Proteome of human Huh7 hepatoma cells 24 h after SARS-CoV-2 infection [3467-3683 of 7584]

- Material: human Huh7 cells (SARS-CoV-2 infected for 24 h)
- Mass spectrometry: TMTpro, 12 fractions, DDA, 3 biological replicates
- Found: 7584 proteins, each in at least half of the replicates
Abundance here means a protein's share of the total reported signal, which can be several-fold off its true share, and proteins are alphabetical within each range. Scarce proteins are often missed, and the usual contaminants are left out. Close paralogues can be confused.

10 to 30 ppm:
- ADAM17
- ADGRG6
- AK6
- AKAP17A
- ANKRD46
- ANKRD52
- APLP2
- ARHGAP35
- ARHGEF7
- ARID3B
- ASF1B
- ATPAF2
- B2M
- B3GAT3
- BABAM1
- BAG4
- BCOR
- BICD2
- BMI1
- BRD3
- C2CD5
- CAPN2
- CASP8
- CCDC59
- CCDC88A
- CCNB2
- CCPG1
- CD81
- CDCA2
- CDK13
- CDK5RAP1
- CDK5RAP2
- CDK7
- CEBPA
- CECR2
- CERS4
- CHEK2
- CHMP2A
- CLDND1
- CLN5
- CLSPN
- CMC1
- CNOT11
- COL5A2
- CTPS2
- CTSV
- DNMT3A
- DNTTIP1
- DUS2
- ECD
- EFL1
- EMC2
- EMC3
- EPB41L3
- ERBB2
- ERBB3
- ESCO1
- ESPL1
- EXOC5
- EXOC6
- EXOSC4
- EZH2
- FAM91A1
- FOXK1
- FRK
- GALM
- GCLC
- GEMIN2
- GIT1
- GLE1
- GMPR2
- GOLGA7
- GOSR2
- GPATCH8
- GRIPAP1
- GSK3A
- GSTM2
- GYS1
- HEBP2
- HMCES
- HMMR
- HOOK3
- HPCAL1
- HTRA2
- INTS2
- INTS7
- IPO8
- ITGA2
- ITSN1
- KIAA0319L
- KNSTRN
- LAMA5
- LANCL2
- LMAN2L
- LSM3
- M from Severe acute respiratory syndrome coronavirus 2
- MACROD1
- MAP3K7
- MAU2
- MCM3AP
- MECR
- MED24
- MEPCE
- MID1IP1
- MKLN1
- MKRN2
- MMP15
- MNAT1
- MPC1
- MPG
- MRPL42
- MRPL51
- MTG2
- MTHFS
- MUL1
- MYEF2
- NACC1
- NECAP2
- NME4
- NOL12
- NUDCD2
- NUMB
- OBSL1
- OPTN
- PAFAH1B2
- PBDC1
- PCCB
- PIP4P1
- PLS1
- PML
- POP7
- PPM1F
- PPP2CA
- PPP3CA
- PPP4R2
- PRCP
- PTK2
- PUM2
- QRICH1
- RAB11B
- RAB24
- RABL6
- RAD51AP1
- RANBP9
- RBM47
- rep from Severe acute respiratory syndrome coronavirus 2
- REPIN1
- RFT1
- RMDN1
- RNF114
- RPAP1
- RPIA
- RPL22L1
- RPP38
- RPRD1A
- RPS19BP1
- RRP36
- RUSF1
- S100A11
- SACS
- SERPINB6
- SETD7
- SFSWAP
- SFT2D2
- SHCBP1
- SIRPA
- SLAIN2
- SLC16A7
- SLC20A1
- SLC27A2
- SLC31A1
- SLC35F6
- SLC4A7
- SLU7
- SMC6
- SNAP29
- SPDL1
- SPG21
- SPIN1
- SPPL2A
- SSU72
- STXBP4
- SURF1
- SYVN1
- SZRD1
- TAOK1
- TFB2M
- TGFBI
- TMEM237
- TMEM259
- TMEM263
- TOP3A
- TRMT112
- TRMT5
- TSPAN4
- TSPO
- TTC4
- TTK
- TUBB3
- TYW1
- UBE2Z
- UBXN8
- UPF2
- VPS33A
- VPS51
- VTI1A
- WASF2
- WWC2
- YEATS4
- ZFC3H1
- ZFPL1
- ZFYVE16
- ZNF106
- ZNF444
- ZNF48
- ZNHIT6
- ZRANB2